**exoc2 Exocyst complex component 2, Danio rerio**

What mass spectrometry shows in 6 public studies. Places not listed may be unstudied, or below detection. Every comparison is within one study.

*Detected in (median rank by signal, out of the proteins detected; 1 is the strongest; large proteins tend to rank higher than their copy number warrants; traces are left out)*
• sperm — #640 of 4700 (1 study)
• ventricle — #2000 of 5000 (1 study)
• atrium — #2100 of 5300 (1 study)
• larva — #2800 of 6000 (1 study)
• PAC2 cells — #3300 of 6400 (1 study)
• liver — #3200 of 5200 (1 study)
• larval trunk — #3800 of 6800 (1 study)